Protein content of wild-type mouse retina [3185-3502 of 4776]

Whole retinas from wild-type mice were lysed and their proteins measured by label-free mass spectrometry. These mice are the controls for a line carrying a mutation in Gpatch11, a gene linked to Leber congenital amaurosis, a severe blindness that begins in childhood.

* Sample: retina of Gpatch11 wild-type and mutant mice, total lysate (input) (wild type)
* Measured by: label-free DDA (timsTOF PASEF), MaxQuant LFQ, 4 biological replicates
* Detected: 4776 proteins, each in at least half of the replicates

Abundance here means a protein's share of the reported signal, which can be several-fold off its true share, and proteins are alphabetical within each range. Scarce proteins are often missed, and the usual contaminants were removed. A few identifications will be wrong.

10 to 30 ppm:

| Symbol | Protein name |
| --- | --- |
| Aamp | Angio-associated migratory cell protein |
| Aars2 | Alanine--tRNA ligase, mitochondrial |
| Abca8a | ABC-type organic anion transporter ABCA8A |
| Abcf3 | ATP-binding cassette sub-family F member 3 |
| Ablim2 | Actin-binding LIM protein 2 |
| Acad12 | Acyl-Coenzyme A dehydrogenase family, member 12 |
| Acp2 | Lysosomal acid phosphatase |
| Actl6b | Actin-like protein 6B |
| Adgrl3 | Adhesion G protein-coupled receptor L3 |
| Aftph | Aftiphilin |
| Agrn | Agrin |
| Aktip | AKT-interacting protein |
| Alyref2 | Aly/REF export factor 2 |
| Amdhd2 | N-acetylglucosamine-6-phosphate deacetylase |
| Ank1 | Ankyrin-1 |
| Anks1a | Ankyrin repeat and SAM domain-containing protein 1A |
| Anxa3 | Annexin A3 |
| Ap3m1 | AP-3 complex subunit mu-1 |
| Arhgef12 | Rho guanine nucleotide exchange factor 12 |
| Arih2 | E3 ubiquitin-protein ligase ARIH2 |
| Armc6 | Armadillo repeat-containing protein 6 |
| Asns | Asparagine synthetase [glutamine-hydrolyzing] |
| Atg16l1 | Autophagy-related protein 16-1 |
| Atg4b | Cysteine protease ATG4B |
| Atl3 | Atlastin-3 |
| Atp13a1 | Endoplasmic reticulum transmembrane helix translocase |
| Bcas3 | BCAS3 microtubule associated cell migration factor |
| Bckdha | 2-oxoisovalerate dehydrogenase subunit alpha, mitochondrial |
| Bet1 | BET1 homolog |
| Bmi1 | Polycomb complex protein BMI-1 |
| Bnip2 | BCL2/adenovirus E1B 19 kDa protein-interacting protein 2 |
| Bnip3l | BCL2/adenovirus E1B 19 kDa protein-interacting protein 3-like |
| Bola2 | BolA-like protein 2 |
| Brox | BRO1 domain-containing protein BROX |
| Btaf1 | B-TFIID TATA-box binding protein associated factor 1 |
| C1ql1 | C1q-related factor |
| C2cd5 | C2 domain-containing protein 5 |
| Cacna2d4 | Voltage-dependent calcium channel subunit alpha-2/delta-4 |
| Cacng3 | Voltage-dependent calcium channel gamma-3 subunit |
| Camsap1 | Calmodulin-regulated spectrin-associated protein 1 |
| Camsap2 | Calmodulin-regulated spectrin-associated protein 2 |
| Carm1 | Histone-arginine methyltransferase CARM1 |
| Castor2 | Cytosolic arginine sensor for mTORC1 subunit 2 |
| Cc2d1a | Coiled-coil and C2 domain-containing protein 1A |
| Ccdc117 | Coiled-coil domain-containing protein 117 |
| Ccdc6 | Coiled-coil domain-containing protein 6 |
| Ccnt1 | Cyclin-T1 |
| Ccny | Cyclin-Y |
| Cdc40 | Pre-mRNA-processing factor 17 |
| Cdh13 | Cadherin-13 |
| Cep170 | Centrosomal protein of 170 kDa |
| Chgb | Secretogranin-1 |
| Chmp1a | Charged multivesicular body protein 1a |
| Chmp3 | Charged multivesicular body protein 3 |
| Cisd3 | CDGSH iron-sulfur domain-containing protein 3, mitochondrial |
| Clcn3 | H(+)/Cl(-) exchange transporter 3 |
| Clic4 | Chloride intracellular channel protein 4 |
| Clip2 | CAP-Gly domain-containing linker protein 2 |
| Clstn1 | Calsyntenin-1 |
| Clvs1 | Clavesin-1 |
| Clybl | Citramalyl-CoA lyase, mitochondrial |
| Cnst | Consortin |
| Comtd1 | Catechol O-methyltransferase domain-containing protein 1 |
| Coq9 | Ubiquinone biosynthesis protein COQ9, mitochondrial |
| Cox7a2l | Cytochrome c oxidase subunit 7A2-like, mitochondrial |
| Cpsf4 | Cleavage and polyadenylation specificity factor subunit 4 |
| Crtc1 | CREB-regulated transcription coactivator 1 |
| Cryab | Alpha-crystallin B chain |
| Cryl1 | Lambda-crystallin homolog |
| Csk | Tyrosine-protein kinase CSK |
| Csnk1g3/Csnk1g2 | Casein kinase I isoform gamma-3 |
| Ctdp1 | RNA polymerase II subunit A C-terminal domain phosphatase |
| Ctif | CBP80/20-dependent translation initiation factor |
| Cwc22 | Pre-mRNA-splicing factor CWC22 homolog |
| Cyria | CYFIP-related Rac1 interactor A |
| Dbr1 | Lariat debranching enzyme |
| Ddx18 | ATP-dependent RNA helicase DDX18 |
| Ddx56 | Probable ATP-dependent RNA helicase DDX56 |
| Denr | Density-regulated protein |
| Dgki | Diacylglycerol kinase iota |
| Dhx16 | Pre-mRNA-splicing factor ATP-dependent RNA helicase DHX16 |
| Dhx30 | ATP-dependent RNA helicase DHX30 |
| Dhx8 | ATP-dependent RNA helicase DHX8 |
| Dido1 | Death-inducer obliterator 1 |
| Dip2c | Dip2c protein |
| Dlgap1 | Disks large-associated protein 1 |
| Dmxl1 | DmX-like protein 1 |
| Dnaja3 | DnaJ homolog subfamily A member 3, mitochondrial |
| Dnajb12 | DnaJ homolog subfamily B member 12 |
| Dnttip2 | Deoxynucleotidyltransferase terminal-interacting protein 2 |
| Dock7 | Dedicator of cytokinesis protein 7 |
| Dst | Dystonin |
| Dtnbp1 | Dysbindin |
| Dtymk | Thymidylate kinase |
| Eef1akmt2 | EEF1A lysine methyltransferase 2 |
| Efnb1 | Ephrin-B1 |
| Eif2a | Eukaryotic translation initiation factor 2A |
| Elfn1 | Protein ELFN1 |
| Emc7 | Endoplasmic reticulum membrane protein complex subunit 7 |
| Erap1 | Endoplasmic reticulum aminopeptidase 1 |
| Ercc4 | DNA repair endonuclease XPF |
| Ergic3 | Endoplasmic reticulum-Golgi intermediate compartment protein 3 |
| Exoc4 | Exocyst complex component 4 |
| Exosc6 | Exosome complex component MTR3 |
| Fah | Fumarylacetoacetase |
| Fam107b | Protein FAM107B |
| Fam241b | Protein FAM241B |
| Fbxo3 | F-box only protein 3 |
| Fcsk | L-fucose kinase |
| Fhip2a | FHF complex subunit HOOK interacting protein 2A |
| Fiz1 | Flt3-interacting zinc finger protein 1 |
| Flnb | Filamin-B |
| Foxj2 | Forkhead box protein J2 |
| Fryl | FRY like transcription coactivator |
| Galt | Galactose-1-phosphate uridylyltransferase |
| Gba1 | Lysosomal acid glucosylceramidase |
| Gclc | Glutamate--cysteine ligase catalytic subunit |
| Gcn1 | Stalled ribosome sensor GCN1 |
| Gdpgp1 | GDP-D-glucose phosphorylase 1 |
| Gga3 | ADP-ribosylation factor-binding protein GGA3 |
| Gipc1 | PDZ domain-containing protein GIPC1 |
| Glb1 | Beta-galactosidase |
| Gmds | GDP-mannose 4,6 dehydratase |
| Gmeb2 | Glucocorticoid modulatory element-binding protein 2 |
| Gmppa | Mannose-1-phosphate guanylyltransferase regulatory subunit alpha |
| Gng3 | Guanine nucleotide-binding protein G(I)/G(S)/G(O) subunit gamma-3 |
| Gns | N-acetylglucosamine-6-sulfatase |
| Gpaa1 | GPI-anchor transamidase component GPAA1 |
| Gpalpp1 | GPALPP motifs-containing protein 1 |
| Gpsm1 | G-protein-signaling modulator 1 |
| Gria3 | Glutamate receptor 3 |
| Grip1 | Glutamate receptor-interacting protein 1 |
| Grm2 | Metabotropic glutamate receptor 2 |
| Gtf3c2 | General transcription factor 3C polypeptide 2 |
| Habp4 | Intracellular hyaluronan-binding protein 4 |
| Hcn4 | Potassium/sodium hyperpolarization-activated cyclic nucleotide-gated channel 4 |
| Hid1 | Protein HID1 |
| Hint3 | Adenosine 5'-monophosphoramidase HINT3 |
| Hip1 | Huntingtin-interacting protein 1 |
| IntS13 | Integrator complex subunit 13 |
| Ints3 | Integrator complex subunit 3 |
| Ints6 | Integrator complex subunit 6 |
| Ints9 | Integrator complex subunit 9 |
| Jam3 | Junctional adhesion molecule C |
| Kcnd3 | A-type voltage-gated potassium channel KCND3 |
| Kdm5b | Lysine-specific demethylase 5B |
| Kifap3 | Kinesin-associated protein 3 |
| Lamc1 | Laminin subunit gamma-1 |
| Las1l | Ribosomal biogenesis protein LAS1L |
| Lrit3 | Leucine-rich repeat, immunoglobulin-like domain and transmembrane domain-containing protein 3 |
| Lrrc40 | Leucine-rich repeat-containing protein 40 |
| Lrrc8a | Volume-regulated anion channel subunit LRRC8A |
| Map7d1 | MAP7 domain-containing protein 1 |
| Mark3 | MAP/microtubule affinity-regulating kinase 3 |
| Mbd3 | Methyl-CpG-binding domain protein 3 |
| Mdga2 | MAM domain-containing glycosylphosphatidylinositol anchor protein 2 |
| Mdm1 | Nuclear protein MDM1 |
| Meak7 | MTOR-associated protein MEAK7 |
| Metap1 | Methionine aminopeptidase 1 |
| Mettl14 | N(6)-adenosine-methyltransferase non-catalytic subunit METTL14 |
| Mid1 | E3 ubiquitin-protein ligase Midline-1 |
| Mindy1 | Ubiquitin carboxyl-terminal hydrolase MINDY-1 |
| Mlst8 | Target of rapamycin complex subunit LST8 |
| Mmab | Corrinoid adenosyltransferase MMAB |
| Mob4 | MOB-like protein phocein |
| Mpdz | Multiple PDZ domain protein |
| Mrps21 | Small ribosomal subunit protein bS21m |
| Mrps30 | Large ribosomal subunit protein mL65 |
| Mtmr7 | Phosphatidylinositol-3-phosphate phosphatase MTMR7 |
| Myadm | Myeloid-associated differentiation marker |
| Ndufab1 | Acyl carrier protein, mitochondrial |
| Ndufaf2 | NADH dehydrogenase [ubiquinone] 1 alpha subcomplex assembly factor 2 |
| Ndufaf3 | NADH dehydrogenase [ubiquinone] 1 alpha subcomplex assembly factor 3 |
| Necab2 | N-terminal EF-hand calcium-binding protein 2 |
| Nek7 | Serine/threonine-protein kinase Nek7 |
| Neo1 | Neogenin |
| Ngly1 | Peptide-N(4)-(N-acetyl-beta-glucosaminyl)asparagine amidase |
| Nhlrc2 | NHL repeat-containing protein 2 |
| Nnt | NAD(P) transhydrogenase, mitochondrial |
| Nol7 | U3 small nucleolar RNA-associated protein NOL7 |
| Nqo2 | Ribosyldihydronicotinamide dehydrogenase [quinone] |
| Nrbp2 | Nuclear receptor-binding protein 2 |
| Nrm | Nurim |
| Nrxn2 | Neurexin-2 |
| Nudcd3 | NudC domain-containing protein 3 |
| Nup153 | Nuclear pore complex protein Nup153 |
| Nup37 | Nucleoporin Nup37 |
| Nxnl2 | Nucleoredoxin-like protein 2 |
| Osbpl11/Osbpl10 | Oxysterol-binding protein-related protein 11 |
| Osbpl2 | Oxysterol-binding protein-related protein 2 |
| Oscp1 | Protein OSCP1 |
| Pabpc4 | Polyadenylate-binding protein |
| Pak1ip1 | p21-activated protein kinase-interacting protein 1 |
| Pcdh1 | Protocadherin 1 |
| Pcdh7 | Cadherin domain-containing protein |
| Pdk2 | [Pyruvate dehydrogenase (acetyl-transferring)] kinase isozyme 2, mitochondrial |
| Pdk3 | [Pyruvate dehydrogenase (acetyl-transferring)] kinase isozyme 3, mitochondrial |
| Pes1 | Pescadillo homolog |
| Phf24 | PHD finger protein 24 |
| Pigk | GPI-anchor transamidase |
| Pik3r1 | Phosphatidylinositol 3-kinase regulatory subunit alpha |
| Pitrm1 | Presequence protease, mitochondrial |
| Plcb1 | 1-phosphatidylinositol 4,5-bisphosphate phosphodiesterase beta-1 |
| Plcd1 | 1-phosphatidylinositol 4,5-bisphosphate phosphodiesterase delta-1 |
| Plcd3 | 1-phosphatidylinositol 4,5-bisphosphate phosphodiesterase delta-3 |
| Plcxd3 | PI-PLC X domain-containing protein 3 |
| Plekhf2 | Pleckstrin homology domain-containing family F member 2 |
| Plin3 | Perilipin-3 |
| Plscr1 | Phospholipid scramblase 1 |
| Pnpo | Pyridoxine-5'-phosphate oxidase |
| Pofut1 | GDP-fucose protein O-fucosyltransferase 1 |
| Poldip2 | Polymerase delta-interacting protein 2 |
| Ppox | Protoporphyrinogen oxidase |
| Ppp2r5a | Serine/threonine-protein phosphatase 2A 56 kDa regulatory subunit alpha isoform |
| Ppp6r2 | Serine/threonine-protein phosphatase 6 regulatory subunit 2 |
| Ppt1 | Palmitoyl-protein thioesterase 1 |
| Pptc7 | Protein phosphatase PTC7 homolog |
| Prkce | Protein kinase C epsilon type |
| Prodh | Proline dehydrogenase 1, mitochondrial |
| Prpsap1 | Phosphoribosyl pyrophosphate synthase-associated protein 1 |
| Prrc1 | Protein PRRC1 |
| Prrt1 | Proline-rich transmembrane protein 1 |
| Ptpra | Receptor-type tyrosine-protein phosphatase alpha |
| Pvalb | Parvalbumin alpha |
| Q3TQI7 | Splicing factor C9orf78 homolog |
| Q80X32 | UPF0461 protein C5orf24 homolog |
| Qrsl1 | Glutamyl-tRNA(Gln) amidotransferase subunit A, mitochondrial |
| Rab23 | Ras-related protein Rab-23 |
| Rab33a | Ras-related protein Rab-33A |
| Rab3gap2 | Rab3 GTPase-activating protein non-catalytic subunit |
| Rab9a | Ras-related protein Rab-9A |
| Rabgef1 | Rab5 GDP/GTP exchange factor |
| Rabl6 | Rab-like protein 6 |
| Rars2 | Probable arginine--tRNA ligase, mitochondrial |
| Rasa1 | Ras GTPase-activating protein 1 |
| Rasal2 | RAS protein activator like 2 |
| Rbm27 | RNA-binding protein 27 |
| Rbm5 | RNA-binding protein 5 |
| Rcor3 | REST corepressor 3 |
| Rdh10 | Retinol dehydrogenase 10 |
| Rdh5 | Retinol dehydrogenase 5 |
| Rgs8 | Regulator of G-protein signaling 8 |
| Rnf114 | E3 ubiquitin-protein ligase RNF114 |
| Rptor | Regulatory-associated protein of mTOR |
| Rusf1 | RUS family member 1 |
| Sap30bp | SAP30-binding protein |
| Scaf4 | SR-related and CTD-associated factor 4 |
| Sec63 | Translocation protein SEC63 homolog |
| Serpinb6 | Serpin B6 |
| Sigmar1 | Sigma non-opioid intracellular receptor 1 |
| Six6/Six3 | Homeobox protein SIX6 |
| Slc12a9 | Solute carrier family 12 member 9 |
| Slc18a3 | Vesicular acetylcholine transporter |
| Slc25a35 | Solute carrier family 25 member 35 |
| Slc4a8 | Electroneutral sodium bicarbonate exchanger 1 |
| Slc9a7 | Sodium/hydrogen exchanger 7 |
| Smap2 | Stromal membrane-associated protein 2 |
| Smarcd2 | SWI/SNF-related matrix-associated actin-dependent regulator of chromatin subfamily D member 2 |
| Smim8 | Small integral membrane protein 8 |
| Smpd3 | Sphingomyelin phosphodiesterase 3 |
| Smpd4 | Sphingomyelin phosphodiesterase 4 |
| Sort1 | Sortilin |
| Sparc | SPARC |
| Srgap2 | SLIT-ROBO Rho GTPase-activating protein 2 |
| Srpra | Signal recognition particle receptor subunit alpha |
| Stag1 | Cohesin subunit SA-1 |
| Stam2 | Signal transducing adapter molecule 2 |
| Stat1 | Signal transducer and activator of transcription 1 |
| Stk38l | Serine/threonine-protein kinase 38-like |
| Strip1 | Striatin-interacting protein 1 |
| Strn | Striatin |
| Sugp1 | SURP and G-patch domain-containing protein 1 |
| Syvn1 | E3 ubiquitin-protein ligase synoviolin |
| Taf4 | TATA-box binding protein associated factor 4 |
| Tapt1 | Transmembrane anterior posterior transformation protein 1 |
| Tbc1d10b | TBC1 domain family member 10B |
| Tceal1 | Transcription elongation factor A protein-like 1 |
| Tfap2b/Tfap2a | Transcription factor AP-2-beta |
| Tfcp2 | Alpha-globin transcription factor CP2 |
| Thap11 | THAP domain-containing protein 11 |
| Tigar | Fructose-2,6-bisphosphatase TIGAR |
| Timm17b | Mitochondrial import inner membrane translocase subunit Tim17-B |
| Tmem126a | Transmembrane protein 126A |
| Tmem237 | Transmembrane protein 237 |
| Tmem9b | Transmembrane protein 9B |
| Tnik | Traf2 and NCK-interacting protein kinase |
| Tnks1bp1 | 182 kDa tankyrase-1-binding protein |
| Tnpo3 | Transportin-3 |
| Toe1 | Target of EGR1 protein 1 |
| Tomm34 | Mitochondrial import receptor subunit TOM34 |
| Tox4/Tox3 | TOX high mobility group box family member 4 |
| Tpmt | Thiopurine S-methyltransferase |
| Trim32 | E3 ubiquitin-protein ligase TRIM32 |
| Trpm1 | Transient receptor potential cation channel subfamily M member 1 |
| Ttc39b | Tetratricopeptide repeat protein 39B |
| Ttc39c | Tetratricopeptide repeat protein 39C |
| Ube2g1 | Ubiquitin-conjugating enzyme E2 G1 |
| Ube2j1 | Ubiquitin-conjugating enzyme E2 J1 |
| Ube2r2 | Ubiquitin-conjugating enzyme E2 R2 |
| Ube4a | Ubiquitin conjugation factor E4 A |
| Ube4b | Ubiquitin conjugation factor E4 B |
| Ubqln4 | Ubiquilin-4 |
| Uhrf2 | E3 ubiquitin-protein ligase UHRF2 |
| Usp19 | Ubiquitin carboxyl-terminal hydrolase 19 |
| Vamp3 | Vesicle-associated membrane protein 3 |
| Vcam1 | Vascular cell adhesion protein 1 |
| Vps13c | Intermembrane lipid transfer protein VPS13C |
| Vps37a | Vacuolar protein sorting-associated protein 37A |
| Vps53 | Vacuolar protein sorting-associated protein 53 homolog |
| Vti1a | Vesicle transport through interaction with t-SNAREs homolog 1A |
| Wdr17 | WD repeat domain 17 |
| Wdr18 | WD repeat-containing protein 18 |
| Wipi1 | WD repeat domain phosphoinositide-interacting protein 1 |
| Wnk2 | Serine/threonine-protein kinase WNK2 |
| Xrcc1 | DNA repair protein XRCC1 |
| Yaf2 | YY1-associated factor 2 |
| Ythdc1 | YTH domain-containing protein 1 |
| Zc3h18 | Zinc finger CCCH domain-containing protein 18 |